## Homo sapiens GLTSCR1 Glioma tumor suppressor candidate region gene 1 protein

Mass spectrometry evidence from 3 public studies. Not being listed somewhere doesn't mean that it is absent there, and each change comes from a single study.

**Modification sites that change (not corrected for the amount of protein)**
• S1361 phosphorylation (A0A087WWH3): human pluripotent stem cells differentiating into cerebral organoids | 4 days vs 0 min of differentiation | 1.4-fold higher (n=4)
• S1361 phosphorylation (A0A087WWH3): human pluripotent stem cells differentiating into cerebral organoids | 8 days vs 0 min of differentiation | 1.4-fold higher (n=4)
• S703 phosphorylation (A0A087WWH3): human pancreatic ductal adenocarcinoma cells | copanlisib (24 h) vs vehicle control (24 h) | 1.7-fold higher (n=3)
• S703 phosphorylation (A0A087WWH3): human pancreatic ductal adenocarcinoma cells | copanlisib plus subasumstat (24 h) vs vehicle control (24 h) | 1.7-fold higher (n=3)
• T873 phosphorylation (A0A087WWH3): human RPE-1 retinal pigment epithelial cells | DYRK1A(WT)-SFB overexpression vs parental | 1.3-fold lower (n=4)